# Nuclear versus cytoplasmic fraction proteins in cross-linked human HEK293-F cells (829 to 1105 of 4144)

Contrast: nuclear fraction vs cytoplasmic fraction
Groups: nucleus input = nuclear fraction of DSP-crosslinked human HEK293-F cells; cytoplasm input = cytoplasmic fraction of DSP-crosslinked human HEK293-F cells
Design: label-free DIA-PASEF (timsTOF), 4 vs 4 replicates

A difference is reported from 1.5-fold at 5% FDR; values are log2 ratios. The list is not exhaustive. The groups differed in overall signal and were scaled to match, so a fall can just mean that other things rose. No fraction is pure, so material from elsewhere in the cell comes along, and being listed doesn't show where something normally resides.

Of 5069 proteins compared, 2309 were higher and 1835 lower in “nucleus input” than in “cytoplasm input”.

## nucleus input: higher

| gene | protein name | log2 fold change |
| --- | --- | --- |
| HNRNPA1 | Heterogeneous nuclear ribonucleoprotein A1 | +3.8 |
| DDX41 | Probable ATP-dependent RNA helicase DDX41 | +3.8 |
| SMC1A | Structural maintenance of chromosomes protein 1A | +3.8 |
| RAD54L2 | Helicase ARIP4 | +3.8 |
| ATF7IP | Activating transcription factor 7-interacting protein 1 | +3.8 |
| MED23 | Mediator of RNA polymerase II transcription subunit 23 | +3.8 |
| ILF2 | Interleukin enhancer-binding factor 2 | +3.8 |
| SNRNP27 | U4/U6.U5 small nuclear ribonucleoprotein 27 kDa protein | +3.8 |
| SMPD4 | Sphingomyelin phosphodiesterase 4 | +3.7 |
| AGK | Acylglycerol kinase, mitochondrial | +3.7 |
| BUD31 | Protein BUD31 homolog | +3.7 |
| NAT10 | RNA cytidine acetyltransferase | +3.7 |
| PPP1R10 | Serine/threonine-protein phosphatase 1 regulatory subunit 10 | +3.7 |
| RBM39 | RNA-binding protein 39 | +3.7 |
| RSL1D1 | Ribosomal L1 domain-containing protein 1 | +3.7 |
| MDC1 | Mediator of DNA damage checkpoint protein 1 | +3.7 |
| NUP160 | Nucleoporin 160 | +3.7 |
| TRRAP | Transformation/transcription domain associated protein | +3.7 |
| SMARCE1 | SWI/SNF-related matrix-associated actin-dependent regulator of chromatin subfamily E member 1 | +3.7 |
| SRRM1 | Serine/arginine repetitive matrix protein 1 | +3.7 |
| KDM1A | Lysine-specific histone demethylase 1A | +3.7 |
| MED1 | Mediator of RNA polymerase II transcription subunit 1 | +3.7 |
| SF3A2 | Splicing factor 3A subunit 2 | +3.7 |
| MED4 | Mediator of RNA polymerase II transcription subunit 4 | +3.7 |
| SNRPB | Small nuclear ribonucleoprotein-associated proteins B and B' | +3.7 |
| MTA1 | Metastasis-associated protein MTA1 | +3.7 |
| PRPF6 | Pre-mRNA-processing factor 6 | +3.7 |
| WBP11 | WW domain-binding protein 11 | +3.7 |
| PQBP1 | Polyglutamine-binding protein 1 | +3.7 |
| GNL2 | Nucleolar GTP-binding protein 2 | +3.7 |
| GATAD2A | Transcriptional repressor p66-alpha | +3.7 |
| SF3B6 | Splicing factor 3B subunit 6 | +3.7 |
| NOC3L | Nucleolar complex protein 3 homolog | +3.7 |
| EBNA1BP2 | Probable rRNA-processing protein EBP2 | +3.7 |
| ELAVL1 | ELAV-like protein 1 | +3.7 |
| CDC73 | Parafibromin | +3.7 |
| MEN1 | Menin | +3.7 |
| NRM | Nurim | +3.7 |
| SLU7 | Pre-mRNA-splicing factor SLU7 | +3.7 |
| PHF3 | PHD finger protein 3 | +3.7 |
| RBFOX2 | RNA binding protein fox-1 homolog 2 | +3.7 |
| PAF1 | RNA polymerase II-associated factor 1 homolog | +3.7 |
| NOP58 | Nucleolar protein 58 | +3.7 |
| TBL1XR1 | F-box-like/WD repeat-containing protein TBL1XR1 | +3.7 |
| SUPT16H | FACT complex subunit SPT16 | +3.7 |
| MMTAG2 | Multiple myeloma tumor-associated protein 2 | +3.7 |
| SMARCA1 | SMARCA1 protein | +3.7 |
| GPATCH4 | G patch domain-containing protein 4 | +3.7 |
| SMARCB1 | SWI/SNF-related matrix-associated actin-dependent regulator of chromatin subfamily B member 1 | +3.7 |
| PPAN | Suppressor of SWI4 1 homolog | +3.7 |
| KIF22 | Kinesin-like protein KIF22 | +3.7 |
| CBX3 | Chromobox protein homolog 3 | +3.6 |
| LEO1 | RNA polymerase-associated protein LEO1 | +3.6 |
| UBTF | Nucleolar transcription factor 1 | +3.6 |
| NHP2 | H/ACA ribonucleoprotein complex subunit 2 | +3.6 |
| DDX21 | Nucleolar RNA helicase 2 | +3.6 |
| STRBP | Spermatid perinuclear RNA-binding protein | +3.6 |
| NOC2L | Nucleolar complex protein 2 homolog | +3.6 |
| SSRP1 | FACT complex subunit SSRP1 | +3.6 |
| RYBP | RING1 and YY1-binding protein | +3.6 |
| MBD3 | Methyl-CpG-binding domain protein 3 | +3.6 |
| GRN | Progranulin | +3.6 |
| CHD1 | Chromodomain-helicase-DNA-binding protein 1 | +3.6 |
| GTPBP4 | GTP-binding protein 4 | +3.6 |
| SNRPD3 | Small nuclear ribonucleoprotein Sm D3 | +3.6 |
| CWC22 | Pre-mRNA-splicing factor CWC22 homolog | +3.6 |
| MED25 | Mediator of RNA polymerase II transcription subunit 25 | +3.6 |
| ZFC3H1 | Zinc finger C3H1 domain-containing protein | +3.6 |
| CHD4 | Chromodomain-helicase-DNA-binding protein 4 | +3.6 |

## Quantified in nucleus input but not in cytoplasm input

| gene name | name | replicates detected |
| --- | --- | --- |
| HMG20B | SWI/SNF-related matrix-associated actin-dependent regulator of chromatin subfamily E member 1-related | 4/4 |
| CXXC1 | CXXC-type zinc finger protein 1 | 4/4 |
| NCOR2 | Nuclear receptor corepressor 2 | 4/4 |
| UTP11 | Probable U3 small nucleolar RNA-associated protein 11 | 4/4 |
| CWC25 | Pre-mRNA-splicing factor CWC25 homolog | 4/4 |
| RNPC3 | RNA-binding region-containing protein 3 | 4/4 |
| BRWD3 | Bromodomain and WD repeat-containing protein 3 | 4/4 |
| TMEM209 | Transmembrane protein 209 | 4/4 |
| ING5 | Inhibitor of growth protein 5 | 4/4 |
| SIX1 | Homeobox protein SIX1 | 4/4 |
| DNMT3A | DNA (cytosine-5)-methyltransferase 3A | 4/4 |
| TEAD1 | Transcriptional enhancer factor TEF-1 | 4/4 |
| KNOP1 | Lysine-rich nucleolar protein 1 | 4/4 |
| TNRC18 | Trinucleotide repeat-containing gene 18 protein | 4/4 |
| ARL6IP6 | ADP-ribosylation factor-like protein 6-interacting protein 6 | 4/4 |
| GK | Glycerol kinase | 4/4 |
| PAXIP1 | PAX-interacting protein 1 | 4/4 |
| RBM23 | Probable RNA-binding protein 23 | 4/4 |
| NSD1 | Histone-lysine N-methyltransferase, H3 lysine-36 specific | 4/4 |
| ZNF644 | Zinc finger protein 644 | 4/4 |
| L3MBTL3 | Lethal(3)malignant brain tumor-like protein 3 | 4/4 |
| ISL2 | Insulin gene enhancer protein ISL-2 | 4/4 |
| L3MBTL2 | Lethal(3)malignant brain tumor-like protein 2 | 4/4 |
| SUPT20H | Transcription factor SPT20 homolog | 4/4 |
| NR2C1 | Nuclear receptor subfamily 2 group C member 1 | 4/4 |
| KDM6A | Lysine-specific demethylase 6A | 4/4 |
| TAF12 | Transcription initiation factor TFIID subunit 12 | 4/4 |
| BRD9 | Bromodomain-containing protein 9 | 4/4 |
| NDUFC2 | NADH dehydrogenase [ubiquinone] 1 subunit C2 | 4/4 |
| DROSHA | Ribonuclease 3 | 4/4 |
| WDR74 | WD repeat-containing protein 74 | 4/4 |
| ZMIZ2 | Zinc finger MIZ domain-containing protein 2 | 4/4 |
| ZNF131 | Zinc finger protein 131 | 4/4 |
| INTS8 | Integrator complex subunit 8 | 4/4 |
| TAF5 | Transcription initiation factor TFIID subunit 5 | 4/4 |
| INTS12 | Integrator complex subunit 12 | 4/4 |
| CDCA7L | Cell division cycle-associated 7-like protein | 4/4 |
| ARID1B | AT-rich interactive domain-containing protein 1B | 4/4 |
| CECR2 | Chromatin remodeling regulator CECR2 | 4/4 |
| BARD1 | BRCA1-associated RING domain protein 1 | 4/4 |
| ZMAT2 | Zinc finger matrin-type protein 2 | 4/4 |
| INTS4 | Integrator complex subunit 4 | 4/4 |
| REXO4 | RNA exonuclease 4 | 4/4 |
| HMGN3 | High mobility group nucleosome-binding domain-containing protein 3 | 4/4 |
| DLX5/DLX2 | Homeobox protein DLX-5 | 4/4 |
| MAN1A2 | Mannosyl-oligosaccharide 1,2-alpha-mannosidase IB | 4/4 |
| INTS6 | Integrator complex subunit 6 | 4/4 |
| DHX33 | ATP-dependent RNA helicase DHX33 | 4/4 |
| SKI | Ski oncogene | 4/4 |
| SMARCD3 | SWI/SNF-related matrix-associated actin-dependent regulator of chromatin subfamily D member 3 | 4/4 |
| ZCCHC17 | Zinc finger CCHC domain-containing protein 17 | 4/4 |
| UBN2 | Ubinuclein-2 | 4/4 |
| TICRR | Treslin | 4/4 |
| ZNF512B | Zinc finger protein 512B | 4/4 |
| BIRC5 | Baculoviral IAP repeat-containing protein 5 | 4/4 |
| PHF21A | PHD finger protein 21A | 4/4 |
| USP42 | Ubiquitin carboxyl-terminal hydrolase 42 | 4/4 |
| BRPF1 | Peregrin | 4/4 |
| PYGO2 | Pygopus homolog 2 | 4/4 |
| DLX1 | Homeobox protein DLX-1 | 4/4 |
| JARID2 | Protein Jumonji | 4/4 |
| BAP1 | Ubiquitin carboxyl-terminal hydrolase BAP1 | 4/4 |
| GLCE | D-glucuronyl C5-epimerase | 4/4 |
| ACTR8 | Actin-related protein 8 | 4/4 |
| AGGF1 | Angiogenic factor with G patch and FHA domains 1 | 4/4 |
| ZNF292 | Zinc finger protein 292 | 4/4 |
| ZNF106 | Zinc finger protein 106 | 4/4 |
| MANEA | Glycoprotein endo-alpha-1,2-mannosidase | 4/4 |
| POU3F3 | POU domain, class 3, transcription factor 3 | 4/4 |
| BCL9 | B-cell CLL/lymphoma 9 protein | 4/4 |

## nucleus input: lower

| gene | description | log2 fold change |
| --- | --- | --- |
| CCT7 | T-complex protein 1 subunit eta | -3.0 |
| SHMT2 | Serine hydroxymethyltransferase, mitochondrial | -3.0 |
| ITPA | Inosine triphosphate pyrophosphatase | -3.0 |
| NMT1 | Glycylpeptide N-tetradecanoyltransferase 1 | -3.0 |
| ERP29 | Endoplasmic reticulum resident protein 29 | -3.0 |
| NME2 | Nucleoside diphosphate kinase B | -3.0 |
| GOT2 | Aspartate aminotransferase, mitochondrial | -3.0 |
| TTC38 | Tetratricopeptide repeat protein 38 | -2.9 |
| GLMN | Glomulin | -2.9 |
| ARG2 | Arginase-2, mitochondrial | -2.9 |
| TCP1 | T-complex protein 1 subunit alpha | -2.9 |
| MARCKS | Myristoylated alanine-rich C-kinase substrate | -2.9 |
| ARF1 | ADP-ribosylation factor 1 | -2.9 |
| CCT5 | T-complex protein 1 subunit epsilon | -2.9 |
| ALDH6A1 | Methylmalonate-semialdehyde/malonate-semialdehyde dehydrogenase [acylating], mitochondrial | -2.9 |
| PFAS | Phosphoribosylformylglycinamidine synthase | -2.9 |
| PRRC1 | Protein PRRC1 | -2.9 |
| GNPNAT1 | Glucosamine 6-phosphate N-acetyltransferase | -2.9 |
| P4HB | Protein disulfide-isomerase | -2.9 |
| NIPSNAP1 | Protein NipSnap homolog 1 | -2.9 |
| HPRT1 | Hypoxanthine-guanine phosphoribosyltransferase | -2.9 |
| MAP1B | Microtubule-associated protein 1B | -2.9 |
| RIOK2 | Serine/threonine-protein kinase RIO2 | -2.9 |
| ACP1 | Low molecular weight phosphotyrosine protein phosphatase | -2.9 |
| ENO1 | Alpha-enolase | -2.9 |
| CCT6A | T-complex protein 1 subunit zeta | -2.9 |
| AARS2 | Alanine--tRNA ligase, mitochondrial | -2.9 |
| TIGAR | Fructose-2,6-bisphosphatase TIGAR | -2.9 |
| FARSB | Phenylalanine--tRNA ligase beta subunit | -2.9 |
| HSPD1 | 60 kDa heat shock protein, mitochondrial | -2.9 |
| CCT2 | T-complex protein 1 subunit beta | -2.9 |
| MTR | Methionine synthase | -2.9 |
| RHOA | Transforming protein RhoA | -2.9 |
| MMAB | Corrinoid adenosyltransferase MMAB | -2.9 |
| LYPLA1 | Acyl-protein thioesterase 1 | -2.9 |
| AAMP | Angio-associated migratory cell protein | -2.8 |
| NUDT1 | Oxidized purine nucleoside triphosphate hydrolase | -2.8 |
| TBCA | Tubulin-specific chaperone A | -2.8 |
| NFS1 | Cysteine desulfurase | -2.8 |
| GGH | Gamma-glutamyl hydrolase | -2.8 |
| GALK1 | Galactokinase | -2.8 |
| TBC1D4 | TBC1 domain family member 4 | -2.8 |
| ECI1 | Enoyl-CoA delta isomerase 1, mitochondrial | -2.8 |
| PGM3 | Phosphoacetylglucosamine mutase | -2.8 |
| ACAA1 | 3-ketoacyl-CoA thiolase, peroxisomal | -2.8 |
| ADSL | Adenylosuccinate lyase | -2.8 |
| ARHGAP1 | Rho GTPase-activating protein 1 | -2.8 |
| BDH2 | Dehydrogenase/reductase SDR family member 6 | -2.8 |
| LPCAT1 | Lysophosphatidylcholine acyltransferase 1 | -2.8 |
| CCT4 | T-complex protein 1 subunit delta | -2.8 |
| TPI1 | Triosephosphate isomerase | -2.8 |
| FSCN1 | Fascin | -2.8 |
| PGM2 | Phosphopentomutase | -2.8 |
| PA2G4 | Proliferation-associated protein 2G4 | -2.8 |
| EIF2B4 | Translation initiation factor eIF2B subunit delta | -2.8 |
| EIF5B | Eukaryotic translation initiation factor 5B | -2.8 |
| FASN | Fatty acid synthase | -2.8 |
| SERPINH1 | Serpin H1 | -2.8 |
| EIF4A1 | Eukaryotic initiation factor 4A-I | -2.8 |
| UBE2O | (E3-independent) E2 ubiquitin-conjugating enzyme | -2.8 |
| TKFC | Triokinase/FMN cyclase | -2.8 |
| PAK1 | Serine/threonine-protein kinase PAK 1 | -2.8 |
| MAP4 | Microtubule-associated protein | -2.8 |
| DTD1 | D-aminoacyl-tRNA deacylase 1 | -2.8 |
| PREPL | Prolyl endopeptidase-like | -2.8 |
| EIF5 | Eukaryotic translation initiation factor 5 | -2.8 |
| PDIA6 | Protein disulfide-isomerase A6 | -2.8 |
| MRI1 | Methylthioribose-1-phosphate isomerase | -2.8 |
| ARL6IP5 | PRA1 family protein 3 | -2.8 |

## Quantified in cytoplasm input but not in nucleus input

| gene | description | replicates detected |
| --- | --- | --- |
| MEGF8 | Multiple epidermal growth factor-like domains protein 8 | 4/4 |
| TATDN1 | Deoxyribonuclease TATDN1 | 4/4 |
| TBC1D24 | TBC1 domain family member 24 | 4/4 |
| CERT1 | Ceramide transfer protein | 4/4 |
| TMT1A | Thiol S-methyltransferase TMT1A | 4/4 |
| EML3 | Echinoderm microtubule-associated protein-like 3 | 4/4 |
| PI4K2A | Phosphatidylinositol 4-kinase type 2-alpha | 4/4 |
| TNFAIP8 | Tumor necrosis factor alpha-induced protein 8 | 4/4 |
| PPT2 | Lysosomal thioesterase PPT2 | 4/4 |
| SMYD5 | Protein-lysine N-trimethyltransferase SMYD5 | 4/4 |
| STK24 | non-specific serine/threonine protein kinase | 4/4 |
| AASS | Alpha-aminoadipic semialdehyde synthase, mitochondrial | 4/4 |
| RFK | Riboflavin kinase | 4/4 |
| C8orf82 | UPF0598 protein C8orf82 | 4/4 |
| MGME1 | Mitochondrial genome maintenance exonuclease 1 | 4/4 |
| BPGM | Bisphosphoglycerate mutase | 4/4 |
| POFUT2 | GDP-fucose protein O-fucosyltransferase 2 | 4/4 |
| AACS | Acetoacetyl-CoA synthetase | 4/4 |
| PPM1B | Protein phosphatase 1B | 4/4 |
| NEU1 | Sialidase-1 | 4/4 |
| THTPA | Thiamine-triphosphatase | 4/4 |
| CBR3 | Carbonyl reductase [NADPH] 3 | 4/4 |
| MSMO1 | Methylsterol monooxygenase 1 | 4/4 |
| RWDD4 | RWD domain-containing protein 4 | 4/4 |
| ASS1 | Argininosuccinate synthase | 4/4 |
| CTSC | Dipeptidyl peptidase 1 | 4/4 |
| SLC44A1 | Choline transporter-like protein 1 | 4/4 |
| APAF1 | Apoptotic protease-activating factor 1 | 4/4 |
| THADA | tRNA (32-2'-O)-methyltransferase regulator THADA | 4/4 |
| PTS | 6-pyruvoyl tetrahydrobiopterin synthase | 4/4 |
| TOR1AIP2 | Torsin-1A-interacting protein 2 | 4/4 |
| CHMP6 | Charged multivesicular body protein 6 | 4/4 |
| DPH5 | Diphthine methyl ester synthase | 4/4 |
| TMEM9 | Proton-transporting V-type ATPase complex assembly regulator TMEM9 | 4/4 |
| ACP2 | Lysosomal acid phosphatase | 4/4 |
| PHKG2 | Phosphorylase b kinase gamma catalytic chain, liver/testis isoform | 4/4 |
| VAMP7 | Vesicle-associated membrane protein 7 | 4/4 |
| KIF3A | Kinesin-like protein KIF3A | 4/4 |
| PTGR3 | Prostaglandin reductase 3 | 4/4 |
| MLLT11 | Protein AF1q | 4/4 |
| SV2A | Synaptic vesicle glycoprotein 2A | 4/4 |
| FUNDC2 | FUN14 domain-containing protein 2 | 4/4 |
| ZFAND6 | AN1-type zinc finger protein 6 | 4/4 |
| S100A13 | Protein S100-A13 | 4/4 |
| NSUN6 | tRNA (cytosine(72)-C(5))-methyltransferase NSUN6 | 4/4 |
| MINDY3 | Ubiquitin carboxyl-terminal hydrolase MINDY-3 | 4/4 |
| SELENOI | Ethanolaminephosphotransferase 1 | 4/4 |
| DOP1B | Protein DOP1B | 4/4 |
| IDH3G | Isocitrate dehydrogenase [NAD] subunit gamma, mitochondrial | 4/4 |
| TMEM106B | Transmembrane protein 106B | 4/4 |
| GPN3 | GPN-loop GTPase 3 | 4/4 |
| MTMR14 | Phosphatidylinositol-3,5-bisphosphate 3-phosphatase MTMR14 | 4/4 |
| ISCU | Iron-sulfur cluster assembly enzyme ISCU | 4/4 |
| MTMR3 | Phosphatidylinositol-3,5-bisphosphate 3-phosphatase MTMR3 | 4/4 |
| TTL | Tubulin--tyrosine ligase | 4/4 |
| SQLE | Squalene monooxygenase | 4/4 |
| BID | BH3-interacting domain death agonist | 4/4 |
| TMX3 | Protein disulfide-isomerase TMX3 | 4/4 |
| LCLAT1 | Lysocardiolipin acyltransferase 1 | 4/4 |
| RBBP9 | Serine hydrolase RBBP9 | 4/4 |
| LDAH | Lipid droplet-associated hydrolase | 4/4 |
| FNTB | Protein farnesyltransferase subunit beta | 4/4 |
| IVNS1ABP | Influenza virus NS1A-binding protein | 4/4 |
| WDR44 | WD repeat-containing protein 44 | 4/4 |
| ECE1 | Endothelin-converting enzyme 1 | 4/4 |
| NUBPL | Iron-sulfur cluster transfer protein NUBPL | 4/4 |
| EARS2 | Nondiscriminating glutamyl-tRNA synthetase EARS2, mitochondrial | 4/4 |
| DIS3L2 | DIS3-like exonuclease 2 | 4/4 |
| KLHDC4 | Kelch domain-containing protein 4 | 4/4 |